Title: galactinol--sucrose galactosyltransferase (Os06g0172800), Oryza sativa [A0A0P0WT49]

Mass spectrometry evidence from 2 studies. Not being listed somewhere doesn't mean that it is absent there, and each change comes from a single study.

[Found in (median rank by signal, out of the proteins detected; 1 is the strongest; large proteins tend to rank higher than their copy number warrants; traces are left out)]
seedling  #760 of 4200 (1 study)
shoot (Oryza sativa with Rhizoctonia solani)  #1300 of 4300 (1 study)
shoot  #1500 of 4300 (1 study)